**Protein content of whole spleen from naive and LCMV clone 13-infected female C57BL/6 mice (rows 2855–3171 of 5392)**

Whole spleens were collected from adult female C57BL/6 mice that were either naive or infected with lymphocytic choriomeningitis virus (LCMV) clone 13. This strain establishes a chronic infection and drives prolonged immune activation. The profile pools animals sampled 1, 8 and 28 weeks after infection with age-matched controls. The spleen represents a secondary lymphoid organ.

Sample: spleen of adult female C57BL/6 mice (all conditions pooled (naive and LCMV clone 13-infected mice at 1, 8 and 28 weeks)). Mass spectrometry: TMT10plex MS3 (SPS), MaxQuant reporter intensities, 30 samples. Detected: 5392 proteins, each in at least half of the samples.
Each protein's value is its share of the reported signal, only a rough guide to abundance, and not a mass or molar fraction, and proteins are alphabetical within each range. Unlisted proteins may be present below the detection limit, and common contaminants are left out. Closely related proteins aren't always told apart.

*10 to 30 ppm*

| Gene | Name |
| --- | --- |
| Abcf3 | ATP-binding cassette sub-family F member 3 |
| Abcg3 | ATP-binding cassette sub-family G member 3 |
| Abhd16a | Phosphatidylserine lipase ABHD16A |
| Acad11 | Acyl-CoA dehydrogenase family member 11 |
| Acadsb | Short/branched chain specific acyl-CoA dehydrogenase, mitochondrial |
| Acot13 | Acyl-coenzyme A thioesterase 13 |
| Actr10 | Actin-related protein 10 |
| Adnp | Activity-dependent neuroprotector homeobox protein |
| Ado | 2-aminoethanethiol dioxygenase |
| Afdn | Afadin |
| Aga | N(4)-(beta-N-acetylglucosaminyl)-L-asparaginase |
| Akt2 | RAC-beta serine/threonine-protein kinase |
| Aldh3a1 | Aldehyde dehydrogenase, dimeric NADP-preferring |
| Alox15 | Polyunsaturated fatty acid lipoxygenase ALOX15 |
| Ampd3 | AMP deaminase 3 |
| Anapc1 | Anaphase-promoting complex subunit 1 |
| Anapc2 | Anaphase-promoting complex subunit 2 |
| Ano10 | Anoctamin-10 |
| Arfgap3 | ADP-ribosylation factor GTPase-activating protein 3 |
| Arfgef2 | Brefeldin A-inhibited guanine nucleotide-exchange protein 2 |
| Arsb | Arylsulfatase B |
| Atp1b1 | Sodium/potassium-transporting ATPase subunit beta-1 |
| Atp5mk | ATP synthase F(0) complex subunit k, mitochondrial |
| B4galnt1 | Beta-1,4 N-acetylgalactosaminyltransferase 1 |
| Babam1 | BRISC and BRCA1-A complex member 1 |
| Babam2 | BRISC and BRCA1-A complex member 2 |
| Bccip | BRCA2 and CDKN1A-interacting protein |
| Bicd2 | Protein bicaudal D homolog 2 |
| Brd3 | Bromodomain-containing protein 3 |
| Bud23 | 18S rRNA (guanine-N(7))-methyltransferase |
| Cacna2d1 | Voltage-dependent calcium channel subunit alpha-2/delta-1 |
| Cbr4 | 3-oxoacyl-[acyl-carrier-protein] reductase |
| Ccdc134 | Coiled-coil domain-containing protein 134 |
| Ccdc50 | Coiled-coil domain-containing protein 50 |
| Ccz1 | Vacuolar fusion protein CCZ1 homolog |
| Cd1d1/Cd1d2 | Antigen-presenting glycoprotein CD1d1 |
| Cd4 | T-cell surface glycoprotein CD4 |
| Cd79b | B-cell antigen receptor complex-associated protein beta chain |
| Cd86 | T-lymphocyte activation antigen CD86 |
| Cdipt | CDP-diacylglycerol--inositol 3-phosphatidyltransferase |
| Cdv3 | Protein CDV3 |
| Cela3b | Chymotrypsin-like elastase family member 3B |
| Cept1 | Choline/ethanolaminephosphotransferase 1 |
| Cert1 | Ceramide transfer protein |
| Cfi | Complement factor I |
| Champ1 | Chromosome alignment-maintaining phosphoprotein 1 |
| Chid1 | Chitinase domain-containing protein 1 |
| Chlsn | Cholesin |
| Chmp1b2/Chmp1b1 | Charged multivesicular body protein 1B2 |
| Chmp2b | Charged multivesicular body protein 2b |
| Ciapin1 | Anamorsin |
| Cirbp | Cold-inducible RNA-binding protein |
| Clec1b | C-type lectin domain family 1 member B |
| Clic5 | Chloride intracellular channel protein 5 |
| Cnrip1 | CB1 cannabinoid receptor-interacting protein 1 |
| Col4a1 | Collagen alpha-1(IV) chain |
| Col4a2 | Collagen alpha-2(IV) chain |
| Commd3 | COMM domain-containing protein 3 |
| Cpn2 | Carboxypeptidase N subunit 2 |
| Cpped1 | Serine/threonine-protein phosphatase CPPED1 |
| Csnk1d/Csnk1e | Casein kinase I isoform delta |
| Cstf1 | Cleavage stimulation factor subunit 1 |
| Ctdspl2 | CTD small phosphatase-like protein 2 |
| Ctsg | Cathepsin G |
| Cwc27 | Spliceosome-associated protein CWC27 homolog |
| Cwf19l2 | CWF19-like protein 2 |
| Daam1 | Disheveled-associated activator of morphogenesis 1 |
| Dctn5 | Dynactin subunit 5 |
| Dctn6 | Dynactin subunit 6 |
| Dcxr | L-xylulose reductase |
| Ddx10 | Probable ATP-dependent RNA helicase DDX10 |
| Dennd10 | DENN domain-containing protein 10 |
| Dera | Deoxyribose-phosphate aldolase |
| Dgka | Diacylglycerol kinase alpha |
| Dhx58 | ATP-dependent RNA helicase DHX58 |
| Diaph2 | Protein diaphanous homolog 2 |
| Dmd | Dystrophin |
| Dnajc1 | DnaJ homolog subfamily C member 1 |
| Drap1 | Dr1-associated corepressor |
| Dtd2 | D-aminoacyl-tRNA deacylase 2 |
| Dtymk | Thymidylate kinase |
| Dynlt1 | Dynein light chain Tctex-type 1 |
| Efr3a | Protein EFR3 homolog A |
| Eif2d | Eukaryotic translation initiation factor 2D |
| Elac2 | Zinc phosphodiesterase ELAC protein 2 |
| Eml3 | Echinoderm microtubule-associated protein-like 3 |
| Endod1 | Endonuclease domain-containing 1 protein |
| Eng | Endoglin |
| Engase | Cytosolic endo-beta-N-acetylglucosaminidase |
| Enoph1 | Enolase-phosphatase E1 |
| Enpep | Glutamyl aminopeptidase |
| Ero1a | ERO1-like protein alpha |
| Evi2b | Protein EVI2B |
| Exoc1 | Exocyst complex component 1 |
| Exosc1 | Exosome complex component CSL4 |
| Exosc3 | Exosome complex component RRP40 |
| Exosc4 | Exosome complex component RRP41 |
| F11r | Junctional adhesion molecule A |
| F9 | Coagulation factor IX |
| Fadd | FAS-associated death domain protein |
| Fam32a | Protein FAM32A |
| Fau | Small ribosomal subunit protein eS30 |
| Fbxo7 | F-box only protein 7 |
| Fip1l1 | Pre-mRNA 3'-end-processing factor FIP1 |
| Fmo5 | Flavin-containing monooxygenase 5 |
| Fnbp4 | Formin-binding protein 4 |
| Foxp1 | Forkhead box protein P1 |
| Gale | UDP-glucose 4-epimerase |
| Galnt1 | Polypeptide N-acetylgalactosaminyltransferase 1 |
| Gbe1 | 1,4-alpha-glucan-branching enzyme |
| Gemin5 | Gem-associated protein 5 |
| Gga1 | ADP-ribosylation factor-binding protein GGA1 |
| Gga2 | ADP-ribosylation factor-binding protein GGA2 |
| Gne | Bifunctional UDP-N-acetylglucosamine 2-epimerase/N-acetylmannosamine kinase |
| Golph3 | Golgi phosphoprotein 3 |
| Golph3l | Golgi phosphoprotein 3-like |
| Gpaa1 | GPI-anchor transamidase component GPAA1 |
| Grwd1 | Glutamate-rich WD repeat-containing protein 1 |
| Gss | Glutathione synthetase |
| Gtf3c4 | General transcription factor 3C polypeptide 4 |
| Hars2 | Histidine--tRNA ligase, mitochondrial |
| Hat1 | Histone acetyltransferase type B catalytic subunit |
| Hexim1 | Protein HEXIM1 |
| Hpgds | Hematopoietic prostaglandin D synthase |
| Hrg | Histidine-rich glycoprotein |
| Hs1bp3 | HCLS1-binding protein 3 |
| Htt | Huntingtin |
| Hvcn1 | Voltage-gated hydrogen channel 1 |
| Ifih1 | Interferon-induced helicase C domain-containing protein 1 |
| Igbp1 | Immunoglobulin-binding protein 1 |
| Igkv9-120 | Immunoglobulin kappa chain variable 9-120 |
| Ints3 | Integrator complex subunit 3 |
| Ints7 | Integrator complex subunit 7 |
| Ipo4 | Importin-4 |
| Iqsec1 | IQ motif and SEC7 domain-containing protein 1 |
| Iscu | Iron-sulfur cluster assembly enzyme ISCU |
| Itgav | Integrin alpha-V |
| Itgb5 | Integrin beta-5 |
| Itm2b | Integral membrane protein 2B |
| Iws1 | Protein IWS1 homolog |
| Jchain | Immunoglobulin J chain |
| Kat7 | Histone acetyltransferase KAT7 |
| Kif23 | Kinesin-like protein KIF23 |
| Lama4 | Laminin subunit alpha-4 |
| Lamtor1 | Ragulator complex protein LAMTOR1 |
| Lamtor3 | Ragulator complex protein LAMTOR3 |
| Las1l | Ribosomal biogenesis protein LAS1L |
| Lclat1 | Lysocardiolipin acyltransferase 1 |
| Lig3 | DNA ligase 3 |
| Lrch3 | DISP complex protein LRCH3 |
| Lrrc40 | Leucine-rich repeat-containing protein 40 |
| Lsm8 | U6 snRNA-associated Sm-like protein LSm8 |
| Malt1 | Mucosa-associated lymphoid tissue lymphoma translocation protein 1 homolog |
| Man1a1 | Mannosyl-oligosaccharide 1,2-alpha-mannosidase IA |
| Man1b1 | Endoplasmic reticulum mannosyl-oligosaccharide 1,2-alpha-mannosidase |
| Man2b2 | Epididymis-specific alpha-mannosidase |
| Max | Protein max |
| Me1 | NADP-dependent malic enzyme |
| Mgat1 | Alpha-1,3-mannosyl-glycoprotein 2-beta-N-acetylglucosaminyltransferase |
| Micos13 | MICOS complex subunit MIC13 |
| Mlkl | Mixed lineage kinase domain-like protein |
| Mme | Neprilysin |
| Mrpl1 | Large ribosomal subunit protein uL1m |
| Mrpl46 | Large ribosomal subunit protein mL46 |
| Mrps27 | Small ribosomal subunit protein mS27 |
| Mtch1 | Mitochondrial carrier homolog 1 |
| Mtx2 | Metaxin-2 |
| Myef2 | Myelin expression factor 2 |
| Myl1/Myl3 | Myosin light chain 1/3, skeletal muscle isoform |
| Naa25 | N-alpha-acetyltransferase 25, NatB auxiliary subunit |
| Ncaph | Condensin complex subunit 2 |
| Ncbp3 | Nuclear cap-binding protein subunit 3 |
| Ndufb8 | NADH dehydrogenase [ubiquinone] 1 beta subcomplex subunit 8, mitochondrial |
| Ndufb9 | NADH dehydrogenase [ubiquinone] 1 beta subcomplex subunit 9 |
| Ndufs5 | NADH dehydrogenase [ubiquinone] iron-sulfur protein 5 |
| Nfs1 | Cysteine desulfurase |
| Nme3 | Nucleoside diphosphate kinase 3 |
| Noc2l | Nucleolar complex protein 2 homolog |
| Nop14 | Nucleolar protein 14 |
| Nt5c2 | Cytosolic purine 5'-nucleotidase |
| Nt5dc1 | 5'-nucleotidase domain-containing protein 1 |
| Nudt3 | Diphosphoinositol polyphosphate phosphohydrolase 1 |
| Nudt9 | ADP-ribose pyrophosphatase, mitochondrial |
| Nup62 | Nuclear pore glycoprotein p62 |
| Oga | Protein O-GlcNAcase |
| Osbpl11 | Oxysterol-binding protein-related protein 11 |
| Pacsin1 | Protein kinase C and casein kinase substrate in neurons protein 1 |
| Pak1 | Serine/threonine-protein kinase PAK 1 |
| Pank1 | Pantothenate kinase 1 |
| Pcid2 | PCI domain-containing protein 2 |
| Pcyt2 | Ethanolamine-phosphate cytidylyltransferase |
| Pdk1 | [Pyruvate dehydrogenase (acetyl-transferring)] kinase isozyme 1, mitochondrial |
| Pelo | Protein pelota homolog |
| Pgrmc2 | Membrane-associated progesterone receptor component 2 |
| Pigk | GPI-anchor transamidase |
| Pigt | GPI-anchor transamidase component PIGT |
| Pirb | Paired immunoglobulin-like receptor B |
| Pla2g15 | Lysosomal phospholipase A and acyltransferase |
| Plcd1 | 1-phosphatidylinositol 4,5-bisphosphate phosphodiesterase delta-1 |
| Plgrkt | Plasminogen receptor (KT) |
| Pogz | Pogo transposable element with ZNF domain |
| Pola1 | DNA polymerase alpha catalytic subunit |
| Pold3 | DNA polymerase delta subunit 3 |
| Polr2g | DNA-directed RNA polymerase II subunit RPB7 |
| Pon1 | Serum paraoxonase/arylesterase 1 |
| Ppan | Suppressor of SWI4 1 homolog |
| Ppfibp1 | Liprin-beta-1 |
| Ppp1r10 | Serine/threonine-protein phosphatase 1 regulatory subunit 10 |
| Ppp1r12c | Protein phosphatase 1 regulatory subunit 12C |
| Ppp2r5e | Serine/threonine-protein phosphatase 2A 56 kDa regulatory subunit epsilon isoform |
| Ppp4c | Serine/threonine-protein phosphatase 4 catalytic subunit |
| Prmt3 | Protein arginine N-methyltransferase 3 |
| Prune1 | Exopolyphosphatase PRUNE1 |
| Ptpn2 | Tyrosine-protein phosphatase non-receptor type 2 |
| Ptrh2 | Peptidyl-tRNA hydrolase 2, mitochondrial |
| Pts | 6-pyruvoyl tetrahydrobiopterin synthase |
| Pum2 | Pumilio homolog 2 |
| Pus1 | Pseudouridylate synthase 1 homolog |
| Pus10 | tRNA pseudouridine synthase Pus10 |
| Q8C3W1 | Uncharacterized protein C1orf198 homolog |
| Rab12 | Ras-related protein Rab-12 |
| Rab9a | Ras-related protein Rab-9A |
| Rassf5 | Ras association domain-containing protein 5 |
| Rbm19 | Probable RNA-binding protein 19 |
| Rcn3 | Reticulocalbin-3 |
| Reps1 | RalBP1-associated Eps domain-containing protein 1 |
| Rfc1 | Replication factor C subunit 1 |
| Rfc3 | Replication factor C subunit 3 |
| Rgs14 | Regulator of G-protein signaling 14 |
| Rgs19 | Regulator of G-protein signaling 19 |
| Rhof | Rho-related GTP-binding protein RhoF |
| Rin3 | Ras and Rab interactor 3 |
| Rngtt | mRNA-capping enzyme |
| Rpap3 | RNA polymerase II-associated protein 3 |
| Rpe | Ribulose-phosphate 3-epimerase |
| Rps6ka4 | Ribosomal protein S6 kinase alpha-4 |
| Rraga/Rragb | Ras-related GTP-binding protein A |
| Rrm2 | Ribonucleoside-diphosphate reductase subunit M2 |
| Rrp1 | Ribosomal RNA processing protein 1 homolog A |
| Rufy3 | Protein RUFY3 |
| S100a10 | Protein S100-A10 |
| Scamp1 | Secretory carrier-associated membrane protein 1 |
| Scamp3 | Secretory carrier-associated membrane protein 3 |
| Senp7 | Sentrin-specific protease 7 |
| Sepsecs | O-phosphoseryl-tRNA(Sec) selenium transferase |
| Sf3b6 | Splicing factor 3B subunit 6 |
| Sh3glb2 | Endophilin-B2 |
| Shc1 | SHC-transforming protein 1 |
| Slc12a6 | Solute carrier family 12 member 6 |
| Slc14a1 | Urea transporter 1 |
| Slc43a1 | Large neutral amino acids transporter small subunit 3 |
| Slfn5 | Schlafen family member 5 |
| Smc5 | Structural maintenance of chromosomes protein 5 |
| Smc6 | Structural maintenance of chromosomes protein 6 |
| Smg1 | Serine/threonine-protein kinase SMG1 |
| Smoc2 | SPARC-related modular calcium-binding protein 2 |
| Sptlc1 | Serine palmitoyltransferase 1 |
| Sqstm1 | Sequestosome-1 |
| Ssu72 | RNA polymerase II subunit A C-terminal domain phosphatase SSU72 |
| Stap1 | Signal-transducing adaptor protein 1 |
| Stk17b | Serine/threonine-protein kinase 17B |
| Strbp | Spermatid perinuclear RNA-binding protein |
| Stt3b | Dolichyl-diphosphooligosaccharide--protein glycosyltransferase subunit STT3B |
| Stx11 | Syntaxin-11 |
| Stx12 | Syntaxin-12 |
| Stx5 | Syntaxin-5 |
| Sumo1 | Small ubiquitin-related modifier 1 |
| Syne2 | Nesprin-2 |
| Syne3 | Nesprin-3 |
| Synrg | Synergin gamma |
| Sytl4 | Synaptotagmin-like protein 4 |
| Tacc1 | Transforming acidic coiled-coil-containing protein 1 |
| Tapbpl | Tapasin-related protein |
| Tax1bp1 | Tax1-binding protein 1 homolog |
| Tbc1d13 | TBC1 domain family member 13 |
| Tbc1d5 | TBC1 domain family member 5 |
| Tex10 | Testis-expressed protein 10 |
| Tgfb1i1 | Transforming growth factor beta-1-induced transcript 1 protein |
| Tgoln1/Tgoln2 | Trans-Golgi network integral membrane protein 1 |
| Thoc7 | THO complex subunit 7 homolog |
| Tkfc | Triokinase/FMN cyclase |
| Tmbim6 | Bax inhibitor 1 |
| Tnpo2 | Transportin-2 |
| Tra2a | Transformer-2 protein homolog alpha |
| Tradd | Tumor necrosis factor receptor type 1-associated DEATH domain protein |
| Trappc12 | Trafficking protein particle complex subunit 12 |
| Trappc2l | Trafficking protein particle complex subunit 2-like protein |
| Trappc5 | Trafficking protein particle complex subunit 5 |
| Trim23 | E3 ubiquitin-protein ligase TRIM23 |
| Trmt5 | tRNA (guanine(37)-N(1))-methyltransferase |
| Trpv2 | Transient receptor potential cation channel subfamily V member 2 |
| Tut4 | Terminal uridylyltransferase 4 |
| Ube2d3/Ube2d2b | Ubiquitin-conjugating enzyme E2 D3 |
| Ube2h | Ubiquitin-conjugating enzyme E2 H |
| Ube4b | Ubiquitin conjugation factor E4 B |
| Ubr5 | E3 ubiquitin-protein ligase UBR5 |
| Ubxn1 | UBX domain-containing protein 1 |
| Ubxn4 | UBX domain-containing protein 4 |
| Ubxn6 | UBX domain-containing protein 6 |
| Uckl1 | Uridine-cytidine kinase-like 1 |
| Uqcr10 | Cytochrome b-c1 complex subunit 9 |
| Usp19 | Ubiquitin carboxyl-terminal hydrolase 19 |
| Vamp8 | Vesicle-associated membrane protein 8 |
| Vps16 | Vacuolar protein sorting-associated protein 16 homolog |
| Vps26c | Vacuolar protein sorting-associated protein 26C |
| Vrk2 | Serine/threonine-protein kinase VRK2 |
| Wbp2 | WW domain-binding protein 2 |
| Wdr18 | WD repeat-containing protein 18 |
| Wdr26 | WD repeat-containing protein 26 |
| Wdr43 | WD repeat-containing protein 43 |
| Wipi2 | WD repeat domain phosphoinositide-interacting protein 2 |
| Wtap | Pre-mRNA-splicing regulator WTAP |
| Ythdf3 | YTH domain-containing family protein 3 |
| Zc3h14 | Zinc finger CCCH domain-containing protein 14 |
| Zfp292 | Zinc finger protein 292 |
| Zmat2 | Zinc finger matrin-type protein 2 |
| Znf622 | Cytoplasmic 60S subunit biogenesis factor ZNF622 |